Glycine max LOC100800847 – Glyco_transf_20 domain-containing protein [I1KEL5]

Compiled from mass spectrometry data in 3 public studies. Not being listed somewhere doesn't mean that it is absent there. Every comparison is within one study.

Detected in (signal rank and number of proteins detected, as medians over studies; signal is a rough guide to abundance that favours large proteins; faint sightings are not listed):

- root	rank 1500 of 5500 (1 study)
- seed	rank 2000 of 3500 (1 study)
- leaf	rank 4600 of 7200 (1 study)